**Whole-cell proteome of the human KURAMOCHI ovarian cancer cell line (rows 1–181 of 5075)**

KURAMOCHI is a human ovarian cancer cell line that is widely regarded as one of the closest genomic models of high-grade serous ovarian carcinoma. The cells were grown in RPMI medium with fetal bovine serum. Whole-cell lysates were digested with trypsin and analysed by label-free data-independent acquisition mass spectrometry, alongside eight other ovarian cancer lines.

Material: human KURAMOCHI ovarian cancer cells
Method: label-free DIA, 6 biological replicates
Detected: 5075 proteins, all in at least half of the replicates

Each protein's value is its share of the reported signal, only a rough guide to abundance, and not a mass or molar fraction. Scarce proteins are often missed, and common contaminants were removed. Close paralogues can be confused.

| rank | gene name | name | amount (%) |
| --- | --- | --- | --- |
| 1 | POTEF/ACTB/ACTG1/… | POTE ankyrin domain family member F | 4.5 |
| 2 | ACTB/ACTG1 | Actin, cytoplasmic 1 | 4.4 |
| 3 | H2AX | Histone H2AX | 3.4 |
| 4 | EEF1A2 | Elongation factor 1-alpha 2 | 1.6 |
| 5 | H4C1 | Histone H4 | 1.3 |
| 6 | ANXA2 | Annexin A2 | 0.97 |
| 7 | GAPDH | Glyceraldehyde-3-phosphate dehydrogenase | 0.94 |
| 8 | PKM | Pyruvate kinase PKM | 0.83 |
| 9 | S100A10 | Protein S100-A10 | 0.81 |
| 10 | KRT8 | Keratin, type II cytoskeletal 8 | 0.79 |
| 11 | KRT18 | Keratin, type I cytoskeletal 18 | 0.76 |
| 12 | PFN1 | Profilin-1 | 0.76 |
| 13 | PRDX6 | Peroxiredoxin-6 | 0.63 |
| 14 | HSPA8 | Heat shock cognate 71 kDa protein | 0.62 |
| 15 | H1-4/H1-3/H1-2 | Histone H1.4 | 0.61 |
| 16 | VIM | Vimentin | 0.61 |
| 17 | HSP90AB1 | Heat shock protein HSP 90-beta | 0.58 |
| 18 | EEF1A1 | Elongation factor 1-alpha 1 | 0.53 |
| 19 | HSPE1 | 10 kDa heat shock protein, mitochondrial | 0.49 |
| 20 | YWHAZ | 14-3-3 protein zeta/delta | 0.46 |
| 21 | ENO1 | Alpha-enolase | 0.45 |
| 22 | TAGLN | Transgelin | 0.45 |
| 23 | ANXA5 | Annexin A5 | 0.43 |
| 24 | PRDX1 | Peroxiredoxin-1 | 0.41 |
| 25 | H2BC12/H2BC12L/H2BC5/… | Histone H2B type 1-K | 0.41 |
| 26 | PPIA | Peptidyl-prolyl cis-trans isomerase A | 0.38 |
| 27 | ALDOA | Fructose-bisphosphate aldolase A | 0.36 |
| 28 | MIF | Macrophage migration inhibitory factor | 0.35 |
| 29 | RPSA | Small ribosomal subunit protein uS2 | 0.34 |
| 30 | TUBB | Tubulin beta chain | 0.34 |
| 31 | MDH2 | Malate dehydrogenase, mitochondrial | 0.33 |
| 32 | EPPK1 | Epiplakin | 0.33 |
| 33 | TUBA1C | Tubulin alpha-1C chain | 0.32 |
| 34 | BCAT1 | Branched-chain-amino-acid aminotransferase, cytosolic | 0.32 |
| 35 | CFL1 | Cofilin-1 | 0.32 |
| 36 | LDHB | L-lactate dehydrogenase B chain | 0.32 |
| 37 | BCAM | Basal cell adhesion molecule | 0.31 |
| 38 | EEF1D | Elongation factor 1-delta | 0.31 |
| 39 | TUBB4A/TUBB/TUBB4B/… | Tubulin beta-4A chain | 0.3 |
| 40 | CALD1 | Caldesmon | 0.3 |
| 41 | HNRNPA2B1 | Heterogeneous nuclear ribonucleoproteins A2/B1 | 0.29 |
| 42 | LDHA | L-lactate dehydrogenase A chain | 0.29 |
| 43 | GSTP1 | Glutathione S-transferase P | 0.27 |
| 44 | FLNA | Filamin-A | 0.27 |
| 45 | HSPD1 | 60 kDa heat shock protein, mitochondrial | 0.26 |
| 46 | RPS27A | Ubiquitin-ribosomal protein eS31 fusion protein | 0.25 |
| 47 | ASS1 | Argininosuccinate synthase | 0.23 |
| 48 | TUBA4A/TUBA1C | Tubulin alpha-4A chain | 0.22 |
| 49 | CRIP2 | Cysteine-rich protein 2 | 0.22 |
| 50 | ACTN4 | Alpha-actinin-4 | 0.22 |
| 51 | ATP5F1B | ATP synthase F(1) complex subunit beta, mitochondrial | 0.21 |
| 52 | MYH9 | Myosin-9 | 0.2 |
| 53 | ANXA1 | Annexin A1 | 0.2 |
| 54 | TAGLN2 | Transgelin-2 | 0.2 |
| 55 | EEF2 | Elongation factor 2 | 0.19 |
| 56 | HSPB1 | Heat shock protein beta-1 | 0.19 |
| 57 | SLC25A3 | Solute carrier family 25 member 3 | 0.18 |
| 58 | GPI | Glucose-6-phosphate isomerase | 0.18 |
| 59 | RAN | GTP-binding nuclear protein Ran | 0.18 |
| 60 | S100A4 | Protein S100-A4 | 0.18 |
| 61 | HSPA9 | Stress-70 protein, mitochondrial | 0.17 |
| 62 | EEF1G | Elongation factor 1-gamma | 0.17 |
| 63 | HSPA5 | Endoplasmic reticulum chaperone BiP | 0.17 |
| 64 | TPM4 | Tropomyosin alpha-4 chain | 0.17 |
| 65 | H1-5 | Histone H1.5 | 0.17 |
| 66 | HNRNPA1 | Heterogeneous nuclear ribonucleoprotein A1 | 0.16 |
| 67 | MYL6 | Myosin light polypeptide 6 | 0.16 |
| 68 | CALU | Calumenin | 0.16 |
| 69 | SUB1 | Activated RNA polymerase II transcriptional coactivator p15 | 0.16 |
| 70 | RPS25 | Small ribosomal subunit protein eS25 | 0.16 |
| 71 | PPA2 | Inorganic pyrophosphatase 2, mitochondrial | 0.16 |
| 72 | AHCY | Adenosylhomocysteinase | 0.15 |
| 73 | LGALS1 | Galectin-1 | 0.15 |
| 74 | LMNA | Prelamin-A/C | 0.15 |
| 75 | FAU | Ubiquitin-like FUBI-ribosomal protein eS30 fusion protein | 0.15 |
| 76 | NCL | Nucleolin | 0.15 |
| 77 | RPL27A | Large ribosomal subunit protein uL15 | 0.15 |
| 78 | PRDX5 | Peroxiredoxin-5, mitochondrial | 0.15 |
| 79 | CAPN2 | Calpain-2 catalytic subunit | 0.15 |
| 80 | EEF1B2 | Elongation factor 1-beta | 0.15 |
| 81 | TXN | Thioredoxin | 0.15 |
| 82 | CALR | Calreticulin | 0.15 |
| 83 | ATP5F1A | ATP synthase F(1) complex subunit alpha, mitochondrial | 0.14 |
| 84 | RPS18 | Small ribosomal subunit protein uS13 | 0.14 |
| 85 | RACK1 | Small ribosomal subunit protein RACK1 | 0.14 |
| 86 | RPS19 | Small ribosomal subunit protein eS19 | 0.14 |
| 87 | STMN1 | Stathmin | 0.14 |
| 88 | TPI1 | Triosephosphate isomerase | 0.14 |
| 89 | PTMA | Prothymosin alpha | 0.14 |
| 90 | PDIA3 | Protein disulfide-isomerase A3 | 0.13 |
| 91 | AHNAK | Neuroblast differentiation-associated protein AHNAK | 0.13 |
| 92 | PSME1 | Proteasome activator complex subunit 1 | 0.13 |
| 93 | HNRNPC | Heterogeneous nuclear ribonucleoproteins C1/C2 | 0.13 |
| 94 | RPL26/RPL26L1 | Large ribosomal subunit protein uL24 | 0.13 |
| 95 | TMSB4X | Thymosin beta-4 | 0.13 |
| 96 | SOD1 | Superoxide dismutase [Cu-Zn] | 0.13 |
| 97 | SRSF3 | Serine/arginine-rich splicing factor 3 | 0.12 |
| 98 | RPS14 | Small ribosomal subunit protein uS11 | 0.12 |
| 99 | NME1/NME2 | Nucleoside diphosphate kinase A | 0.12 |
| 100 | CLIC1 | Chloride intracellular channel protein 1 | 0.12 |
| 101 | MYL9 | Myosin regulatory light polypeptide 9 | 0.12 |
| 102 | HDGF | Hepatoma-derived growth factor | 0.12 |
| 103 | ZYX | Zyxin | 0.12 |
| 104 | RPS6 | Small ribosomal subunit protein eS6 | 0.11 |
| 105 | ACSL3 | Fatty acid CoA ligase Acsl3 | 0.11 |
| 106 | HSP90B1 | Endoplasmin | 0.11 |
| 107 | RPS16 | Small ribosomal subunit protein uS9 | 0.11 |
| 108 | YWHAE | 14-3-3 protein epsilon | 0.11 |
| 109 | SERPINH1 | Serpin H1 | 0.11 |
| 110 | HADHB | Trifunctional enzyme subunit beta, mitochondrial | 0.11 |
| 111 | ARPC4 | Actin-related protein 2/3 complex subunit 4 | 0.11 |
| 112 | RPS9 | Small ribosomal subunit protein uS4 | 0.1 |
| 113 | IRGQ | Immunity-related GTPase family Q protein | 0.1 |
| 114 | MYH10 | Myosin-10 | 0.1 |
| 115 | TXNDC12 | Thioredoxin domain-containing protein 12 | 0.1 |
| 116 | AKR1B1 | Aldo-keto reductase family 1 member B1 | 0.1 |
| 117 | VCL | Vinculin | 0.1 |
| 118 | WDR1 | WD repeat-containing protein 1 | 0.1 |
| 119 | MAP4 | Microtubule-associated protein 4 | 0.1 |
| 120 | ANXA3 | Annexin A3 | 0.1 |
| 121 | PGD | 6-phosphogluconate dehydrogenase, decarboxylating | 0.099 |
| 122 | PODXL | Podocalyxin | 0.099 |
| 123 | S100A11 | Protein S100-A11 | 0.098 |
| 124 | CAPZB | F-actin-capping protein subunit beta | 0.098 |
| 125 | PDIA4 | Protein disulfide-isomerase A4 | 0.097 |
| 126 | H2AC20/H2AC18 | Histone H2A type 2-C | 0.096 |
| 127 | CMPK1 | UMP-CMP kinase | 0.096 |
| 128 | RPL13A | Large ribosomal subunit protein uL13 | 0.095 |
| 129 | MARCKS | Myristoylated alanine-rich C-kinase substrate | 0.095 |
| 130 | LASP1 | LIM and SH3 domain protein 1 | 0.095 |
| 131 | RPS15A | Small ribosomal subunit protein uS8 | 0.094 |
| 132 | PABPC1 | Polyadenylate-binding protein 1 | 0.094 |
| 133 | MT-CO2 | Cytochrome c oxidase subunit 2 | 0.094 |
| 134 | DDOST | Dolichyl-diphosphooligosaccharide--protein glycosyltransferase 48 kDa subunit | 0.094 |
| 135 | HSP90AA1 | Heat shock protein HSP 90-alpha | 0.094 |
| 136 | UBE2V1 | Ubiquitin-conjugating enzyme E2 variant 1 | 0.093 |
| 137 | RPL13 | Large ribosomal subunit protein eL13 | 0.093 |
| 138 | VDAC2 | Non-selective voltage-gated ion channel VDAC2 | 0.093 |
| 139 | CSRP1 | Cysteine and glycine-rich protein 1 | 0.093 |
| 140 | TUFM | Elongation factor Tu, mitochondrial | 0.093 |
| 141 | UCHL1 | Ubiquitin carboxyl-terminal hydrolase isozyme L1 | 0.093 |
| 142 | STIP1 | Stress-induced-phosphoprotein 1 | 0.091 |
| 143 | PGK1 | Phosphoglycerate kinase 1 | 0.091 |
| 144 | RPS3 | Small ribosomal subunit protein uS3 | 0.091 |
| 145 | NME2 | Nucleoside diphosphate kinase B | 0.09 |
| 146 | CRABP2 | Cellular retinoic acid-binding protein 2 | 0.089 |
| 147 | GTF2I | General transcription factor II-I | 0.089 |
| 148 | PDLIM1 | PDZ and LIM domain protein 1 | 0.088 |
| 149 | MSN | Moesin | 0.088 |
| 150 | YWHAG | 14-3-3 protein gamma | 0.088 |
| 151 | TPM1 | Tropomyosin alpha-1 chain | 0.088 |
| 152 | MYL12B | Myosin regulatory light chain 12B | 0.088 |
| 153 | RPS4X | Small ribosomal subunit protein eS4, X isoform | 0.088 |
| 154 | NPM1 | Nucleophosmin | 0.088 |
| 155 | ACOT7 | Cytosolic acyl coenzyme A thioester hydrolase | 0.088 |
| 156 | H2BC26 | Histone H2B type 3-B | 0.087 |
| 157 | GANAB | Neutral alpha-glucosidase AB | 0.087 |
| 158 | RPL6 | Large ribosomal subunit protein eL6 | 0.087 |
| 159 | RPL4 | Large ribosomal subunit protein uL4 | 0.087 |
| 160 | RPL30 | Large ribosomal subunit protein eL30 | 0.087 |
| 161 | PFN2 | Profilin-2 | 0.087 |
| 162 | GSN | Gelsolin | 0.087 |
| 163 | RPL7A | Large ribosomal subunit protein eL8 | 0.086 |
| 164 | AGRN | Agrin | 0.086 |
| 165 | CLPP | ATP-dependent Clp protease proteolytic subunit, mitochondrial | 0.085 |
| 166 | EIF4A1 | Eukaryotic initiation factor 4A-I | 0.085 |
| 167 | FKBP1A | Peptidyl-prolyl cis-trans isomerase FKBP1A | 0.084 |
| 168 | ACADVL | Very long-chain specific acyl-CoA dehydrogenase, mitochondrial | 0.084 |
| 169 | PPA1 | Inorganic pyrophosphatase | 0.083 |
| 170 | VCP | Transitional endoplasmic reticulum ATPase | 0.083 |
| 171 | RPL7 | Large ribosomal subunit protein uL30 | 0.083 |
| 172 | EIF5A | Eukaryotic translation initiation factor 5A-1 | 0.082 |
| 173 | PRDX3 | Thioredoxin-dependent peroxide reductase, mitochondrial | 0.081 |
| 174 | HNRNPK | Heterogeneous nuclear ribonucleoprotein K | 0.081 |
| 175 | CANX | Calnexin | 0.08 |
| 176 | TKT | Transketolase | 0.08 |
| 177 | AK2 | Adenylate kinase 2, mitochondrial | 0.08 |
| 178 | PTK2 | Focal adhesion kinase 1 | 0.08 |
| 179 | CCT8 | T-complex protein 1 subunit theta | 0.079 |
| 180 | APEX1 | DNA repair nuclease/redox regulator APEX1 | 0.079 |
| 181 | RPS7 | Small ribosomal subunit protein eS7 | 0.078 |

Annexin A2 and its partner S100A10 rank high, together with keratins KRT8 and KRT18. Actin-binding and contractile proteins typical of smooth muscle, such as transgelin, caldesmon, filamin A and CRIP2, are also prominent. Branched-chain aminotransferase BCAT1, argininosuccinate synthase and the adhesion molecule BCAM stand out among the metabolic and surface proteins.